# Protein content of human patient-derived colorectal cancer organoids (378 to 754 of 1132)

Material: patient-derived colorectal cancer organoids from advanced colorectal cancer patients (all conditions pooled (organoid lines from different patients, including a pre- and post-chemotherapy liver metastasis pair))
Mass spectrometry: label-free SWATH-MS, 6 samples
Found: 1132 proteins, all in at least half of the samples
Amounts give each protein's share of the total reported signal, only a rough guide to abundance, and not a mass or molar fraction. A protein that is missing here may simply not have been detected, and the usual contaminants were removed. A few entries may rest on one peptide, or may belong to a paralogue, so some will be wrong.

Gene name	Protein name	Share (%)
TNPO1	Transportin-1	0.045
CTNNA1	Catenin alpha-1	0.045
YARS1	Tyrosine--tRNA ligase, cytoplasmic	0.044
PSMC4	26S proteasome regulatory subunit 6B	0.044
FH	Fumarate hydratase, mitochondrial	0.044
H2BC21	Histone H2B type 2-E	0.043
RARS1	Arginine--tRNA ligase, cytoplasmic	0.043
GPX2	Glutathione peroxidase 2	0.043
CYC1	Cytochrome c1, heme protein, mitochondrial	0.043
NDUFS1	NADH-ubiquinone oxidoreductase 75 kDa subunit, mitochondrial	0.042
ALDH9A1	4-trimethylaminobutyraldehyde dehydrogenase	0.042
RPS2	Small ribosomal subunit protein uS5	0.042
SLC25A3	Solute carrier family 25 member 3	0.042
SNRPA1	U2 small nuclear ribonucleoprotein A'	0.041
PSMB4	Proteasome subunit beta type-4	0.041
NIPSNAP2	Protein NipSnap homolog 2	0.041
TUBA4A	Tubulin alpha-4A chain	0.041
CYCS	Cytochrome c	0.041
PPP2CA	Serine/threonine-protein phosphatase 2A catalytic subunit alpha isoform	0.041
SELENBP1	Methanethiol oxidase	0.04
NPEPPS	Puromycin-sensitive aminopeptidase	0.04
EPRS1	Bifunctional glutamate/proline--tRNA ligase	0.04
DTYMK	Thymidylate kinase	0.04
RPS10	Small ribosomal subunit protein eS10	0.04
HIBCH	3-hydroxyisobutyryl-CoA hydrolase, mitochondrial	0.04
LAMB2	Laminin subunit beta-2	0.04
HDHD3	Haloacid dehalogenase-like hydrolase domain-containing protein 3	0.04
MTCH2	Mitochondrial carrier homolog 2	0.04
NSF	Vesicle-fusing ATPase	0.04
SPRYD4	SPRY domain-containing protein 4	0.04
RAB14	Ras-related protein Rab-14	0.04
GSTK1	Glutathione S-transferase kappa 1	0.039
ITGA2	Integrin alpha-2	0.039
ATP5MG	ATP synthase F(0) complex subunit g, mitochondrial	0.039
AHNAK	Neuroblast differentiation-associated protein AHNAK	0.039
HK1	Hexokinase-1	0.038
HMGCL	Hydroxymethylglutaryl-CoA lyase, mitochondrial	0.038
MCM6	DNA replication licensing factor MCM6	0.038
FLNA	Filamin-A	0.038
SRSF7	Serine/arginine-rich splicing factor 7	0.038
PSMA2	Proteasome subunit alpha type-2	0.038
RRBP1	Ribosome-binding protein 1	0.038
TXNL1	Thioredoxin-like protein 1	0.037
CAPN1	Calpain-1 catalytic subunit	0.037
PGAM5	Serine/threonine-protein phosphatase PGAM5, mitochondrial	0.037
CDH17	Cadherin-17	0.037
AK4	Adenylate kinase 4, mitochondrial	0.037
DDAH1	N(G),N(G)-dimethylarginine dimethylaminohydrolase 1	0.036
SNRPD3	Small nuclear ribonucleoprotein Sm D3	0.036
PSMB6	Proteasome subunit beta type-6	0.036
AIFM1	Apoptosis-inducing factor 1, mitochondrial	0.036
RPL9	Large ribosomal subunit protein uL6	0.036
USP14	Ubiquitin carboxyl-terminal hydrolase 14	0.036
CRYZ	Quinone oxidoreductase	0.036
SUCLG2	Succinate--CoA ligase [GDP-forming] subunit beta, mitochondrial	0.036
LTA4H	Leukotriene A-4 hydrolase	0.036
ARPC4	Actin-related protein 2/3 complex subunit 4	0.036
MATR3	Matrin-3	0.036
FDPS	Farnesyl pyrophosphate synthase	0.036
UBE2N	Ubiquitin-conjugating enzyme E2 N	0.036
SUCLA2	Succinate--CoA ligase [ADP-forming] subunit beta, mitochondrial	0.035
PCYOX1	Prenylcysteine oxidase 1	0.035
EIF3I	Eukaryotic translation initiation factor 3 subunit I	0.035
APEH	Acylamino-acid-releasing enzyme	0.035
PSMC6	26S proteasome regulatory subunit 10B	0.035
EIF5A	Eukaryotic translation initiation factor 5A-1	0.035
SRM	Spermidine synthase	0.035
SET	Protein SET	0.034
SRI	Sorcin	0.034
CAPNS1	Calpain small subunit 1	0.034
YWHAH	14-3-3 protein eta	0.034
ERLIN2	Erlin-2	0.034
MRPL11	Large ribosomal subunit protein uL11m	0.033
PSAP	Prosaposin	0.033
ACTN1	Alpha-actinin-1	0.033
TOMM34	Mitochondrial import receptor subunit TOM34	0.033
UBE2V1	Ubiquitin-conjugating enzyme E2 variant 1	0.033
PSMD13	26S proteasome non-ATPase regulatory subunit 13	0.033
CTSZ	Cathepsin Z	0.033
NUDT5	ADP-sugar pyrophosphatase	0.033
OTUB1	Ubiquitin thioesterase OTUB1	0.033
PSMC2	26S proteasome regulatory subunit 7	0.032
SRP9	Signal recognition particle 9 kDa protein	0.032
GSS	Glutathione synthetase	0.032
HSDL2	Hydroxysteroid dehydrogenase-like protein 2	0.032
AIMP1	Aminoacyl tRNA synthase complex-interacting multifunctional protein 1	0.032
SLC25A24	Mitochondrial adenyl nucleotide antiporter SLC25A24	0.032
MYH14	Myosin-14	0.032
ARPC2	Actin-related protein 2/3 complex subunit 2	0.032
ATAD3A	ATPase family AAA domain-containing protein 3A	0.032
HNRNPUL2	Heterogeneous nuclear ribonucleoprotein U-like protein 2	0.032
MANF	Mesencephalic astrocyte-derived neurotrophic factor	0.031
NUDC	Nuclear migration protein nudC	0.031
RPS25	Small ribosomal subunit protein eS25	0.031
ITGA6	Integrin alpha-6	0.031
SPR	Sepiapterin reductase	0.031
KIF5B	Kinesin-1 heavy chain	0.031
ATP5PD	ATP synthase peripheral stalk subunit d, mitochondrial	0.031
PFKL	ATP-dependent 6-phosphofructokinase, liver type	0.031
ECI1	Enoyl-CoA delta isomerase 1, mitochondrial	0.031
RPS12	Small ribosomal subunit protein eS12	0.031
RAB25	Ras-related protein Rab-25	0.031
MUC13	Mucin-13	0.031
ABHD11	sn-1-specific diacylglycerol lipase ABHD11	0.031
ATP6V1A	V-type proton ATPase catalytic subunit A	0.031
PRKAR2A	cAMP-dependent protein kinase type II-alpha regulatory subunit	0.031
PLS1	Plastin-1	0.03
SRSF2	Serine/arginine-rich splicing factor 2	0.03
GPRC5A	Retinoic acid-induced protein 3	0.03
PSMD6	26S proteasome non-ATPase regulatory subunit 6	0.03
RPS4X	Small ribosomal subunit protein eS4, X isoform	0.03
SRSF6	Serine/arginine-rich splicing factor 6	0.03
CAD	Multifunctional protein CAD	0.03
MYDGF	Myeloid-derived growth factor	0.03
HSPH1	Heat shock protein 105 kDa	0.03
LONP1	Lon protease homolog, mitochondrial	0.03
UNC45A	Protein unc-45 homolog A	0.03
PSMC5	26S proteasome regulatory subunit 8	0.03
PCBD1	Pterin-4-alpha-carbinolamine dehydratase	0.03
CORO1C	Coronin-1C	0.03
SOD1	Superoxide dismutase [Cu-Zn]	0.03
ATP2A2	Sarcoplasmic/endoplasmic reticulum calcium ATPase 2	0.029
ABHD14B	Putative protein-lysine deacylase ABHD14B	0.029
UGP2	UTP--glucose-1-phosphate uridylyltransferase	0.029
DNM2	Dynamin-2	0.029
NUDT21	Cleavage and polyadenylation specificity factor subunit 5	0.028
RPS28	Small ribosomal subunit protein eS28	0.028
RALB	Ras-related protein Ral-B	0.028
CAPZB	F-actin-capping protein subunit beta	0.028
IMPA1	Inositol monophosphatase 1	0.028
ARPC3	Actin-related protein 2/3 complex subunit 3	0.028
PUF60	Poly(U)-binding-splicing factor PUF60	0.028
S100A11	Protein S100-A11	0.028
MYL12A	Myosin regulatory light chain 12A	0.028
UCHL5	Ubiquitin carboxyl-terminal hydrolase isozyme L5	0.028
VAT1	Synaptic vesicle membrane protein VAT-1 homolog	0.028
ATP5F1D	ATP synthase F(1) complex subunit delta, mitochondrial	0.028
HARS1	Histidine--tRNA ligase, cytoplasmic	0.028
GRPEL1	GrpE protein homolog 1, mitochondrial	0.028
NSDHL	Sterol-4-alpha-carboxylate 3-dehydrogenase, decarboxylating	0.028
PSMB3	Proteasome subunit beta type-3	0.028
EIF3C	Eukaryotic translation initiation factor 3 subunit C	0.027
SARS1	Serine--tRNA ligase, cytoplasmic	0.027
IVD	Isovaleryl-CoA dehydrogenase, mitochondrial	0.027
NDUFB10	NADH dehydrogenase [ubiquinone] 1 beta subcomplex subunit 10	0.027
AHSA1	Activator of 90 kDa heat shock protein ATPase homolog 1	0.027
DNAJA2	DnaJ homolog subfamily A member 2	0.027
HNRNPA3	Heterogeneous nuclear ribonucleoprotein A3	0.027
EIF4A3	Eukaryotic initiation factor 4A-III	0.027
SQOR	Sulfide:quinone oxidoreductase, mitochondrial	0.027
ARCN1	Coatomer subunit delta	0.027
ACY1	Aminoacylase-1	0.027
RPS21	Small ribosomal subunit protein eS21	0.027
COPA	Coatomer subunit alpha	0.027
RAB5C	Ras-related protein Rab-5C	0.027
DCXR	L-xylulose reductase	0.026
PAFAH1B3	Platelet-activating factor acetylhydrolase IB subunit alpha1	0.026
DSTN	Destrin	0.026
CPOX	Oxygen-dependent coproporphyrinogen-III oxidase, mitochondrial	0.026
CBX3	Chromobox protein homolog 3	0.026
ACOT13	Acyl-coenzyme A thioesterase 13	0.026
PDXK	Pyridoxal kinase	0.026
GNB2	Guanine nucleotide-binding protein G(I)/G(S)/G(T) subunit beta-2	0.026
NACA	Nascent polypeptide-associated complex subunit alpha, muscle-specific form	0.026
PGLS	6-phosphogluconolactonase	0.026
PAFAH1B2	Platelet-activating factor acetylhydrolase IB subunit alpha2	0.026
C1QBP	Complement component 1 Q subcomponent-binding protein, mitochondrial	0.025
NDUFV1	NADH dehydrogenase [ubiquinone] flavoprotein 1, mitochondrial	0.025
KARS1	Lysine--tRNA ligase	0.025
PSMB8	Proteasome subunit beta type-8	0.025
SLC25A6	ADP/ATP translocase 3	0.025
LAMP1	Lysosome-associated membrane glycoprotein 1	0.025
RAC1	Ras-related C3 botulinum toxin substrate 1	0.025
CDC37	Hsp90 co-chaperone Cdc37	0.025
CTSH	Pro-cathepsin H	0.025
SEPTIN9	Septin-9	0.025
RTN3	Reticulon-3	0.025
ADH5	Alcohol dehydrogenase class-3	0.024
MVD	Diphosphomevalonate decarboxylase	0.024
PCCB	Propionyl-CoA carboxylase beta chain, mitochondrial	0.024
UGGT1	UDP-glucose:glycoprotein glucosyltransferase 1	0.024
HDHD5	Haloacid dehalogenase-like hydrolase domain-containing 5	0.024
API5	Apoptosis inhibitor 5	0.024
ALDH7A1	Alpha-aminoadipic semialdehyde dehydrogenase	0.024
ANP32A	Acidic leucine-rich nuclear phosphoprotein 32 family member A	0.024
NHERF1	Na(+)/H(+) exchange regulatory cofactor NHE-RF1	0.024
CTSB	Cathepsin B	0.024
IDI1	Isopentenyl-diphosphate Delta-isomerase 1	0.024
DDX17	Probable ATP-dependent RNA helicase DDX17	0.023
CD9	CD9 antigen	0.023
ACP1	Low molecular weight phosphotyrosine protein phosphatase	0.023
SYNCRIP	Heterogeneous nuclear ribonucleoprotein Q	0.023
PSME2	Proteasome activator complex subunit 2	0.023
H1-0	Histone H1.0	0.023
STARD10	START domain-containing protein 10	0.023
OGDH	2-oxoglutarate dehydrogenase complex component E1	0.023
HIBADH	3-hydroxyisobutyrate dehydrogenase, mitochondrial	0.023
EIF4G1	Eukaryotic translation initiation factor 4 gamma 1	0.023
ETF1	Eukaryotic peptide chain release factor subunit 1	0.023
GGCT	Gamma-glutamylcyclotransferase	0.023
EIF3A	Eukaryotic translation initiation factor 3 subunit A	0.023
PMPCB	Mitochondrial-processing peptidase subunit beta	0.023
RPS11	Small ribosomal subunit protein uS17	0.022
RPL27	Large ribosomal subunit protein eL27	0.022
TMX1	Thioredoxin-related transmembrane protein 1	0.022
SDCBP	Syntenin-1	0.022
CORO1A	Coronin-1A	0.022
COX5A	Cytochrome c oxidase subunit 5A, mitochondrial	0.022
RPS26	Small ribosomal subunit protein eS26	0.022
RPL22	Large ribosomal subunit protein eL22	0.022
PCK1	Phosphoenolpyruvate carboxykinase, cytosolic [GTP]	0.022
LMNB2	Lamin-B2	0.022
TXNDC17	Thioredoxin domain-containing protein 17	0.022
H2AC6	Histone H2A type 1-C	0.022
ANP32B	Acidic leucine-rich nuclear phosphoprotein 32 family member B	0.022
GNPNAT1	Glucosamine 6-phosphate N-acetyltransferase	0.022
COTL1	Coactosin-like protein	0.022
SNU13	NHP2-like protein 1	0.022
ACSL1	Long-chain-fatty-acid--CoA ligase 1	0.021
FUBP1	Far upstream element-binding protein 1	0.021
PPP2R2A	Serine/threonine-protein phosphatase 2A 55 kDa regulatory subunit B alpha isoform	0.021
LASP1	LIM and SH3 domain protein 1	0.021
DLD	Dihydrolipoyl dehydrogenase, mitochondrial	0.021
CASP6	Caspase-6	0.021
PSMD8	26S proteasome non-ATPase regulatory subunit 8	0.021
SLC2A1	Solute carrier family 2, facilitated glucose transporter member 1	0.021
HNRNPAB	Heterogeneous nuclear ribonucleoprotein A/B	0.021
RPL31	Large ribosomal subunit protein eL31	0.021
VAPB	Vesicle-associated membrane protein-associated protein B/C	0.021
NDUFS3	NADH dehydrogenase [ubiquinone] iron-sulfur protein 3, mitochondrial	0.021
TSN	Translin	0.02
PRPF19	Pre-mRNA-processing factor 19	0.02
SSR4	Translocon-associated protein subunit delta	0.02
BDH1	D-beta-hydroxybutyrate dehydrogenase, mitochondrial	0.02
NUTF2	Nuclear transport factor 2	0.02
ACSS2	Acetyl-coenzyme A synthetase, cytoplasmic	0.02
AP1B1	AP-1 complex subunit beta-1	0.02
EIF3L	Eukaryotic translation initiation factor 3 subunit L	0.02
ASAH1	Acid ceramidase	0.02
MAGOHB	Protein mago nashi homolog 2	0.02
SNRPB	Small nuclear ribonucleoprotein-associated proteins B and B'	0.02
UBA2	SUMO-activating enzyme subunit 2	0.02
ABHD10	Palmitoyl-protein thioesterase ABHD10, mitochondrial	0.02
NPC2	NPC intracellular cholesterol transporter 2	0.02
EIF3F	Eukaryotic translation initiation factor 3 subunit F	0.019
CLTA	Clathrin light chain A	0.019
COPE	Coatomer subunit epsilon	0.019
ESYT1	Extended synaptotagmin-1	0.019
UBE2I	SUMO-conjugating enzyme UBC9	0.019
COPB2	Coatomer subunit beta'	0.019
TUBA1C	Tubulin alpha-1C chain	0.019
CAPZA2	F-actin-capping protein subunit alpha-2	0.019
SULT1A4	Sulfotransferase 1A4	0.019
CTSA	Lysosomal protective protein	0.019
EPHX1	Epoxide hydrolase 1	0.019
EIF3M	Eukaryotic translation initiation factor 3 subunit M	0.019
PSMD2	26S proteasome non-ATPase regulatory subunit 2	0.019
GLRX3	Glutaredoxin-3	0.019
GLB1	Beta-galactosidase	0.018
SEPTIN2	Septin-2	0.018
TBCB	Tubulin-folding cofactor B	0.018
TFRC	Transferrin receptor protein 1	0.018
GNB1	Guanine nucleotide-binding protein G(I)/G(S)/G(T) subunit beta-1	0.018
PCMT1	Protein-L-isoaspartate(D-aspartate) O-methyltransferase	0.018
GRHPR	Glyoxylate reductase/hydroxypyruvate reductase	0.018
TTC38	Tetratricopeptide repeat protein 38	0.018
RAB10	Ras-related protein Rab-10	0.018
DIABLO	Diablo IAP-binding mitochondrial protein	0.018
PSMB2	Proteasome subunit beta type-2	0.018
IQGAP1	Ras GTPase-activating-like protein IQGAP1	0.018
ANXA6	Annexin A6	0.018
RBBP7	Histone-binding protein RBBP7	0.018
CCAR2	Cell cycle and apoptosis regulator protein 2	0.018
LRRC59	Leucine-rich repeat-containing protein 59	0.018
IPO5	Importin-5	0.018
TARDBP	TAR DNA-binding protein 43	0.017
FARSA	Phenylalanine--tRNA ligase alpha subunit	0.017
SERPINB6	Serpin B6	0.017
ACADM	Medium-chain specific acyl-CoA dehydrogenase, mitochondrial	0.017
GLS	Glutaminase kidney isoform, mitochondrial	0.017
GSR	Glutathione reductase, mitochondrial	0.017
BLMH	Bleomycin hydrolase	0.017
RNPEP	Aminopeptidase B	0.017
PPP1CB	Serine/threonine-protein phosphatase PP1-beta catalytic subunit	0.017
SLC25A13	Electrogenic aspartate/glutamate antiporter SLC25A13, mitochondrial	0.017
RCC1	Regulator of chromosome condensation	0.017
EIF6	Eukaryotic translation initiation factor 6	0.016
CEACAM5	Cell adhesion molecule CEACAM5	0.016
HNRNPH1	Heterogeneous nuclear ribonucleoprotein H	0.016
STK24	Serine/threonine-protein kinase 24	0.016
ARL1	ADP-ribosylation factor-like protein 1	0.016
GFM1	Elongation factor G, mitochondrial	0.016
PIGR	Polymeric immunoglobulin receptor	0.016
DNAJA3	DnaJ homolog subfamily A member 3, mitochondrial	0.016
WDR77	Methylosome protein WDR77	0.016
RDH11	Retinol dehydrogenase 11	0.016
NME1	Nucleoside diphosphate kinase A	0.016
DDB1	DNA damage-binding protein 1	0.016
DDT	D-dopachrome decarboxylase	0.016
EFTUD2	116 kDa U5 small nuclear ribonucleoprotein component	0.016
TWF1	Twinfilin-1	0.016
TIAL1	Nucleolysin TIAR	0.016
IPO7	Importin-7	0.016
RPL23A	Large ribosomal subunit protein uL23	0.016
ACOX1	Peroxisomal acyl-coenzyme A oxidase 1	0.016
ATP1B3	Sodium/potassium-transporting ATPase subunit beta-3	0.016
FUCA1	Tissue alpha-L-fucosidase	0.016
RAB3A	Ras-related protein Rab-3A	0.015
RTCB	RNA-splicing ligase RtcB homolog	0.015
DRG1	Developmentally-regulated GTP-binding protein 1	0.015
BAX	Apoptosis regulator BAX	0.015
STRAP	Serine-threonine kinase receptor-associated protein	0.015
DDX5	Probable ATP-dependent RNA helicase DDX5	0.015
RAB1A	Ras-related protein Rab-1A	0.015
RTN4	Reticulon-4	0.015
ISOC1	Isochorismatase domain-containing protein 1	0.015
ME2	NAD-dependent malic enzyme, mitochondrial	0.015
ACAA1	3-ketoacyl-CoA thiolase, peroxisomal	0.015
MACROH2A1	Core histone macro-H2A.1	0.015
RPS14	Small ribosomal subunit protein uS11	0.015
SH3BGRL3	SH3 domain-binding glutamic acid-rich-like protein 3	0.014
ATP6V1B2	V-type proton ATPase subunit B, brain isoform	0.014
GNS	N-acetylglucosamine-6-sulfatase	0.014
SAR1A	Small COPII coat GTPase SAR1A	0.014
ARL8B	ADP-ribosylation factor-like protein 8B	0.014
EIF2S2	Eukaryotic translation initiation factor 2 subunit 2	0.014
RIDA	2-iminobutanoate/2-iminopropanoate deaminase	0.014
NDUFB4	NADH dehydrogenase [ubiquinone] 1 beta subcomplex subunit 4	0.014
MRPS28	Small ribosomal subunit protein bS1m	0.014
NME2	Nucleoside diphosphate kinase B	0.014
SYPL1	Synaptophysin-like protein 1	0.014
TPD52	Tumor protein D52	0.014
SERPINH1	Serpin H1	0.014
RAB21	Ras-related protein Rab-21	0.014
FDFT1	Squalene synthase	0.014
UBE2M	NEDD8-conjugating enzyme Ubc12	0.014
CDC42	Cell division control protein 42 homolog	0.014
TKFC	Triokinase/FMN cyclase	0.014
YBX1	Y-box-binding protein 1	0.014
SARNP	SAP domain-containing ribonucleoprotein	0.014
NASP	Nuclear autoantigenic sperm protein	0.014
EPB41L2	Band 4.1-like protein 2	0.014
NDUFS2	NADH dehydrogenase [ubiquinone] iron-sulfur protein 2, mitochondrial	0.013
LRRC47	Leucine-rich repeat-containing protein 47	0.013
ME1	NADP-dependent malic enzyme	0.013
RANBP1	Ran-specific GTPase-activating protein	0.013
TAF15	TATA-binding protein-associated factor 2N	0.013
SLC25A10	Mitochondrial dicarboxylate carrier	0.013
MTHFD2	Bifunctional methylenetetrahydrofolate dehydrogenase/cyclohydrolase, mitochondrial	0.013
RPL27A	Large ribosomal subunit protein uL15	0.013
EIF3J	Eukaryotic translation initiation factor 3 subunit J	0.013
SEPTIN7	Septin-7	0.013
RHOA	Transforming protein RhoA	0.013
SPINT1	Kunitz-type protease inhibitor 1	0.013
PFN2	Profilin-2	0.013
NAP1L1	Nucleosome assembly protein 1-like 1	0.013
RAB6A	Ras-related protein Rab-6A	0.013
MTAP	S-methyl-5'-thioadenosine phosphorylase	0.013
CARS2	Probable cysteine--tRNA ligase, mitochondrial	0.013
M6PR	Cation-dependent mannose-6-phosphate receptor	0.013
IDH3G	Isocitrate dehydrogenase [NAD] subunit gamma, mitochondrial	0.013
DPP4	Dipeptidyl peptidase 4	0.013
HLA-A	HLA class I histocompatibility antigen, A alpha chain	0.012
PGP	Glycerol-3-phosphate phosphatase	0.012
MCCC2	Methylcrotonoyl-CoA carboxylase beta chain, mitochondrial	0.012
THEM6	Protein THEM6	0.012
SRSF9	Serine/arginine-rich splicing factor 9	0.012
TPP1	Tripeptidyl-peptidase 1	0.012
UBE2L3	Ubiquitin-conjugating enzyme E2 L3	0.012
PRXL2A	Peroxiredoxin-like 2A	0.012
SLC25A1	Tricarboxylate transport protein, mitochondrial	0.012
ATP6V1C1	V-type proton ATPase subunit C 1	0.012
DDX6	Probable ATP-dependent RNA helicase DDX6	0.012
MRPS2	Small ribosomal subunit protein uS2m	0.012
TUBB3	Tubulin beta-3 chain	0.012
RPIA	Ribose-5-phosphate isomerase	0.012
COL18A1	Collagen alpha-1(XVIII) chain	0.012